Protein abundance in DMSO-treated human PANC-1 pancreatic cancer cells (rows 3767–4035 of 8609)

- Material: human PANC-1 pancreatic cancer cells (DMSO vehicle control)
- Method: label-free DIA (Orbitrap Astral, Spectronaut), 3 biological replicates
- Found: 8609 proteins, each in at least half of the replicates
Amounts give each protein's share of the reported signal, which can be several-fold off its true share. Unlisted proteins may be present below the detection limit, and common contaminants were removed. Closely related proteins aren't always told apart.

rank	gene	protein	share (ppm)
3767	KDM2A	Lysine-specific demethylase 2A	31
3768	TDRD9	ATP-dependent RNA helicase TDRD9	31
3769	STRN4	Striatin-4	31
3770	NKAP	NF-kappa-B-activating protein	31
3771	RMC1	Regulator of MON1-CCZ1 complex	31
3772	HJURP	Holliday junction recognition protein	31
3773	RB1	Retinoblastoma-associated protein	31
3774	ACSF3	Malonate--CoA ligase ACSF3, mitochondrial	31
3775	AP1S3	AP-1 complex subunit sigma-3	31
3776	MRPL48	Large ribosomal subunit protein mL48	31
3777	NCK2	Cytoplasmic protein NCK2	31
3778	THOC7	THO complex subunit 7	31
3779	ANGEL2	Protein angel homolog 2	31
3780	TRAPPC4	Trafficking protein particle complex subunit 4	31
3781	MINK1	Misshapen-like kinase 1	30
3782	DCAF8	DDB1- and CUL4-associated factor 8	30
3783	PLCB3	1-phosphatidylinositol 4,5-bisphosphate phosphodiesterase beta-3	30
3784	UTRN	Utrophin	30
3785	STARD3NL	STARD3 N-terminal-like protein	30
3786	KIF22	Kinesin-like protein KIF22	30
3787	PYGO2	Pygopus homolog 2	30
3788	GEMIN8	Gem-associated protein 8	30
3789	TMEM164	Transmembrane protein 164	30
3790	SLBP	Histone RNA hairpin-binding protein	30
3791	ORC3	Origin recognition complex subunit 3	30
3792	CDCA8	Borealin	30
3793	GTF3C2	General transcription factor 3C polypeptide 2	30
3794	CEP97	Centrosomal protein of 97 kDa	30
3795	BUB1B	Mitotic checkpoint serine/threonine-protein kinase BUB1 beta	30
3796	MVK	Mevalonate kinase	30
3797	WASL	Actin nucleation-promoting factor WASL	30
3798	PGGT1B	Geranylgeranyl transferase type-1 subunit beta	30
3799	ELP3	Elongator complex protein 3	30
3800	TIMMDC1	Complex I assembly factor TIMMDC1, mitochondrial	30
3801	DCP1A	mRNA-decapping enzyme 1A	30
3802	MED27	Mediator of RNA polymerase II transcription subunit 27	30
3803	XXYLT1	Xyloside xylosyltransferase 1	30
3804	COL1A1	Collagen alpha-1(I) chain	30
3805	LLPH	Protein LLP homolog	30
3806	PALLD	Palladin	30
3807	ALKBH8	tRNA (carboxymethyluridine(34)-5-O)-methyltransferase ALKBH8	30
3808	HSF1	Heat shock factor protein 1	30
3809	RBM15B	Putative RNA-binding protein 15B	30
3810	ATG9A	Autophagy-related protein 9A	30
3811	CCDC88A	Girdin	30
3812	BUD23	18S rRNA (guanine-N(7))-methyltransferase	30
3813	REXO4	RNA exonuclease 4	30
3814	CERT1	Ceramide transfer protein	30
3815	NELFA	Negative elongation factor A	30
3816	RFX1	MHC class II regulatory factor RFX1	30
3817	RRAGB	Ras-related GTP-binding protein B	30
3818	TRAF2	TNF receptor-associated factor 2	30
3819	LCLAT1	Lysocardiolipin acyltransferase 1	30
3820	CCDC9	Coiled-coil domain-containing protein 9	30
3821	CSNK1D	Casein kinase I isoform delta	30
3822	NDC1	Nucleoporin NDC1	30
3823	FASTKD2	FAST kinase domain-containing protein 2, mitochondrial	30
3824	NCAPG	Condensin complex subunit 3	30
3825	PRKAA2	5'-AMP-activated protein kinase catalytic subunit alpha-2	30
3826	MTOR	Serine/threonine-protein kinase mTOR	30
3827	CREBBP	CREB-binding protein	30
3828	MRPL30	Large ribosomal subunit protein uL30m	30
3829	STRIP1	Striatin-interacting protein 1	30
3830	ARID5B	AT-rich interactive domain-containing protein 5B	30
3831	USP43	Ubiquitin carboxyl-terminal hydrolase 43	30
3832	MOB2	MOB kinase activator 2	30
3833	SP140L	Nuclear body protein SP140-like protein	30
3834	FRYL	Protein furry homolog-like	30
3835	SLC12A4	Solute carrier family 12 member 4	30
3836	HOXC10	Homeobox protein Hox-C10	30
3837	KHDRBS3	KH domain-containing, RNA-binding, signal transduction-associated protein 3	30
3838	MECR	Enoyl-[acyl-carrier-protein] reductase, mitochondrial	30
3839	GOT2	Aspartate aminotransferase, mitochondrial	30
3840	PM20D2	Xaa-Arg dipeptidase	30
3841	SUZ12	Polycomb protein SUZ12	30
3842	UMAD1	UBAP1-MVB12-associated (UMA)-domain containing protein 1	30
3843	BIRC2	Baculoviral IAP repeat-containing protein 2	30
3844	MARK2	Serine/threonine-protein kinase MARK2	30
3845	VPS33A	Vacuolar protein sorting-associated protein 33A	30
3846	DNAJC17	DnaJ homolog subfamily C member 17	30
3847	FNTA	Protein farnesyltransferase/geranylgeranyltransferase type-1 subunit alpha	30
3848	SCARB2	Lysosome membrane protein 2	30
3849	NSUN5	28S rRNA (cytosine-C(5))-methyltransferase	30
3850	GLCCI1	Glucocorticoid-induced transcript 1 protein	29
3851	CDS2	Phosphatidate cytidylyltransferase 2	29
3852	S100A2	Protein S100-A2	29
3853	SHCBP1	SHC SH2 domain-binding protein 1	29
3854	VPS41	Vacuolar protein sorting-associated protein 41 homolog	29
3855	GTF2H4	General transcription factor IIH subunit 4	29
3856	WDR11	WD repeat-containing protein 11	29
3857	CASK	Peripheral plasma membrane protein CASK	29
3858	MAN2B1	Lysosomal alpha-mannosidase	29
3859	PDLIM4	PDZ and LIM domain protein 4	29
3860	ATG14	Beclin 1-associated autophagy-related key regulator	29
3861	TYW5	tRNA wybutosine-synthesizing protein 5	29
3862	IFT25	Intraflagellar transport protein 25 homolog	29
3863	EDARADD	Ectodysplasin-A receptor-associated adapter protein	29
3864	NCOA7	Nuclear receptor coactivator 7	29
3865	DMXL1	DmX-like protein 1	29
3866	ZBTB1	Zinc finger and BTB domain-containing protein 1	29
3867	FUNDC2	FUN14 domain-containing protein 2	29
3868	PARG	Poly(ADP-ribose) glycohydrolase	29
3869	CCDC91	Coiled-coil domain-containing protein 91	29
3870	MRPL32	Large ribosomal subunit protein bL32m	29
3871	LAMB1	Laminin subunit beta-1	29
3872	ANTXR2	Anthrax toxin receptor 2	29
3873	NPC1	NPC intracellular cholesterol transporter 1	29
3874	CHCHD1	Small ribosomal subunit protein mS37	29
3875	MNAT1	CDK-activating kinase assembly factor MAT1	29
3876	ZC2HC1A	Zinc finger C2HC domain-containing protein 1A	29
3877	MEST	Mesoderm-specific transcript homolog protein	29
3878	TCEAL4	Transcription elongation factor A protein-like 4	29
3879	EIF4EBP1	Eukaryotic translation initiation factor 4E-binding protein 1	29
3880	BNIP1	Vesicle transport protein SEC20	29
3881	TP53I11	Tumor protein p53-inducible protein 11	29
3882	NOPCHAP1	NOP protein chaperone 1	29
3883	EOGT	EGF domain-specific O-linked N-acetylglucosamine transferase	29
3884	MKRN2	E3 ubiquitin-protein ligase makorin-2	29
3885	RANBP9	Ran-binding protein 9	29
3886	RBFOX2	RNA binding protein fox-1 homolog 2	29
3887	IBA57	Iron-sulfur cluster assembly factor IBA57, mitochondrial	29
3888	PANK4	4'-phosphopantetheine phosphatase	29
3889	ZNF330	Zinc finger protein 330	29
3890	ARIH2	E3 ubiquitin-protein ligase ARIH2	29
3891	MAIP1	m-AAA protease-interacting protein 1, mitochondrial	29
3892	GPR107	Protein GPR107	29
3893	GON7	EKC/KEOPS complex subunit GON7	29
3894	RAB30	Ras-related protein Rab-30	29
3895	LZTFL1	Leucine zipper transcription factor-like protein 1	29
3896	TSPO	Translocator protein	29
3897	TMEM165	Putative divalent cation/proton antiporter TMEM165	29
3898	SYNE2	Nesprin-2	29
3899	MYL6B	Myosin light chain 6B	29
3900	ZBTB41	Zinc finger and BTB domain-containing protein 41	29
3901	GALNS	N-acetylgalactosamine-6-sulfatase	29
3902	BMI1	Polycomb complex protein BMI-1	29
3903	KEAP1	Kelch-like ECH-associated protein 1	29
3904	MIS18A	Protein Mis18-alpha	29
3905	GTF2H2	General transcription factor IIH subunit 2	29
3906	MCAM	Cell surface glycoprotein MUC18	29
3907	PRKACA	cAMP-dependent protein kinase catalytic subunit alpha	29
3908	PTPRS	Receptor-type tyrosine-protein phosphatase S	29
3909	SPG21	Maspardin	29
3910	SPATS2	Spermatogenesis-associated serine-rich protein 2	29
3911	CASP8AP2	CASP8-associated protein 2	29
3912	SNX15	Sorting nexin-15	29
3913	VHL	von Hippel-Lindau disease tumor suppressor	29
3914	CRNKL1	Crooked neck-like protein 1	29
3915	ZMIZ1	Zinc finger MIZ domain-containing protein 1	29
3916	RPRD2	Regulation of nuclear pre-mRNA domain-containing protein 2	29
3917	ABT1	Activator of basal transcription 1	29
3918	RIOK2	Serine/threonine-protein kinase RIO2	29
3919	HDAC8	Histone deacetylase 8	29
3920	PTCD1	Pentatricopeptide repeat-containing protein 1, mitochondrial	29
3921	DDX20	Probable ATP-dependent RNA helicase DDX20	29
3922	UHRF2	E3 ubiquitin-protein ligase UHRF2	29
3923	MED19	Mediator of RNA polymerase II transcription subunit 19	29
3924	UPF2	Regulator of nonsense transcripts 2	29
3925	RRP7A	Ribosomal RNA-processing protein 7 homolog A	29
3926	PKP3	Plakophilin-3	29
3927	FCHO2	F-BAR domain only protein 2	29
3928	LCMT1	Leucine carboxyl methyltransferase 1	29
3929	ANAPC1	Anaphase-promoting complex subunit 1	29
3930	ZNG1B	Zinc-regulated GTPase metalloprotein activator 1B	29
3931	RHOT1	Mitochondrial Rho GTPase 1	29
3932	NFAT5	Nuclear factor of activated T-cells 5	29
3933	NDUFB8	NADH dehydrogenase [ubiquinone] 1 beta subcomplex subunit 8, mitochondrial	29
3934	GPATCH8	G patch domain-containing protein 8	29
3935	NOP53	Ribosome biogenesis protein NOP53	29
3936	RBM6	RNA-binding protein 6	29
3937	GPRC5A	Retinoic acid-induced protein 3	28
3938	CENPH	Centromere protein H	28
3939	TTC19	Tetratricopeptide repeat protein 19, mitochondrial	28
3940	TRIM3	Tripartite motif-containing protein 3	28
3941	NT5C3A	Cytosolic 5'-nucleotidase 3A	28
3942	C19orf25	UPF0449 protein C19orf25	28
3943	NAA40	N-alpha-acetyltransferase 40	28
3944	NHEJ1	Non-homologous end-joining factor 1	28
3945	BCKDHA	2-oxoisovalerate dehydrogenase subunit alpha, mitochondrial	28
3946	BRD2	Bromodomain-containing protein 2	28
3947	GOLPH3L	Golgi phosphoprotein 3-like	28
3948	BIRC6	Dual E2 ubiquitin-conjugating enzyme/E3 ubiquitin-protein ligase BIRC6	28
3949	UBE2Q1	Ubiquitin-conjugating enzyme E2 Q1	28
3950	NCAPG2	Condensin-2 complex subunit G2	28
3951	LIN54	Protein lin-54 homolog	28
3952	UEVLD	Ubiquitin-conjugating enzyme E2 variant 3	28
3953	THAP12	52 kDa repressor of the inhibitor of the protein kinase	28
3954	RFC1	Replication factor C subunit 1	28
3955	EMC8	ER membrane protein complex subunit 8	28
3956	SCD	Stearoyl-CoA desaturase	28
3957	PTPN2	Tyrosine-protein phosphatase non-receptor type 2	28
3958	ARHGEF6	Rho guanine nucleotide exchange factor 6	28
3959	BCKDK	Branched-chain alpha-ketoacid dehydrogenase kinase	28
3960	GPD2	Glycerol-3-phosphate dehydrogenase, mitochondrial	28
3961	FAM169A	Soluble lamin-associated protein of 75 kDa	28
3962	B4GALT1	Beta-1,4-galactosyltransferase 1	28
3963	DPH1	2-(3-amino-3-carboxypropyl)histidine synthase subunit 1	28
3964	ERLEC1	Endoplasmic reticulum lectin 1	28
3965	RIOK3	Serine/threonine-protein kinase RIO3	28
3966	SPEN	Msx2-interacting protein	28
3967	ZBTB7A	Zinc finger and BTB domain-containing protein 7A	28
3968	WDR6	tRNA (34-2'-O)-methyltransferase regulator WDR6	28
3969	INPPL1	Phosphatidylinositol 3,4,5-trisphosphate 5-phosphatase 2	28
3970	DDA1	DET1- and DDB1-associated protein 1	28
3971	UNC119B	Protein unc-119 homolog B	28
3972	GSK3A	Glycogen synthase kinase-3 alpha	28
3973	MCAT	Malonyl-CoA-acyl carrier protein transacylase, mitochondrial	28
3974	HRAS	GTPase HRas	28
3975	FAM114A1	Protein NOXP20	28
3976	APP	Amyloid-beta precursor protein	28
3977	L2HGDH	L-2-hydroxyglutarate dehydrogenase, mitochondrial	28
3978	PCNT	Pericentrin	28
3979	RPS6KA1	Ribosomal protein S6 kinase alpha-1	28
3980	MIDEAS	Mitotic deacetylase-associated SANT domain protein	28
3981	POLR3F	DNA-directed RNA polymerase III subunit RPC6	28
3982	RPF1	Ribosome production factor 1	28
3983	SDHAF2	Succinate dehydrogenase assembly factor 2, mitochondrial	28
3984	ZNF384	Zinc finger protein 384	28
3985	MTX2	Metaxin-2	28
3986	CCDC97	Coiled-coil domain-containing protein 97	28
3987	MSRB3	Methionine-R-sulfoxide reductase B3	28
3988	FAM107B	Protein FAM107B	28
3989	VAC14	Protein VAC14 homolog	28
3990	INTS14	Integrator complex subunit 14	28
3991	ANAPC7	Anaphase-promoting complex subunit 7	28
3992	TBC1D1	TBC1 domain family member 1	28
3993	KANK2	KN motif and ankyrin repeat domain-containing protein 2	28
3994	GOLGA7B	Golgin subfamily A member 7B	28
3995	CPOX	Oxygen-dependent coproporphyrinogen-III oxidase, mitochondrial	28
3996	SCRN3	Secernin-3	28
3997	DDX55	ATP-dependent RNA helicase DDX55	28
3998	TRIM24	Transcription intermediary factor 1-alpha	28
3999	NCOR2	Nuclear receptor corepressor 2	28
4000	VPS16	Vacuolar protein sorting-associated protein 16 homolog	28
4001	ABCD1	ATP-binding cassette sub-family D member 1	28
4002	CHMP2B	Charged multivesicular body protein 2b	28
4003	CASP6	Caspase-6	28
4004	YTHDC2	3'-5' RNA helicase YTHDC2	28
4005	ANO10	Anoctamin-10	28
4006	H6PD	GDH/6PGL endoplasmic bifunctional protein	28
4007	CDK2AP1	Cyclin-dependent kinase 2-associated protein 1	28
4008	COMMD9	COMM domain-containing protein 9	28
4009	FCHSD2	F-BAR and double SH3 domains protein 2	28
4010	NDUFAF3	NADH dehydrogenase [ubiquinone] 1 alpha subcomplex assembly factor 3	28
4011	SLC38A2	Sodium-coupled neutral amino acid symporter 2	28
4012	PIK3CB	Phosphatidylinositol 4,5-bisphosphate 3-kinase catalytic subunit beta isoform	28
4013	GAMT	Guanidinoacetate N-methyltransferase	27
4014	SLU7	Pre-mRNA-splicing factor SLU7	27
4015	CMAS	N-acylneuraminate cytidylyltransferase	27
4016	SAMM50	Sorting and assembly machinery component 50 homolog	27
4017	FNDC3B	Fibronectin type III domain-containing protein 3B	27
4018	ANKHD1	Ankyrin repeat and KH domain-containing protein 1	27
4019	ZMIZ2	Zinc finger MIZ domain-containing protein 2	27
4020	MIER1	Mesoderm induction early response protein 1	27
4021	PLEKHF2	Pleckstrin homology domain-containing family F member 2	27
4022	SEPHS2	Selenide, water dikinase 2	27
4023	QPCTL	Glutaminyl-peptide cyclotransferase-like protein	27
4024	SNF8	Vacuolar-sorting protein SNF8	27
4025	PTPN23	Tyrosine-protein phosphatase non-receptor type 23	27
4026	NDUFA7	NADH dehydrogenase [ubiquinone] 1 alpha subcomplex subunit 7	27
4027	BTAF1	TATA-binding protein-associated factor 172	27
4028	CMC2	COX assembly mitochondrial protein 2 homolog	27
4029	DOP1B	Protein DOP1B	27
4030	HDHD2	Haloacid dehalogenase-like hydrolase domain-containing protein 2	27
4031	TAF9	Transcription initiation factor TFIID subunit 9	27
4032	DPAGT1	UDP-N-acetylglucosamine--dolichyl-phosphate N-acetylglucosaminephosphotransferase	27
4033	GTF3C1	General transcription factor 3C polypeptide 1	27
4034	MYO9B	Unconventional myosin-IXb	27
4035	TUBGCP2	Gamma-tubulin complex component 2	27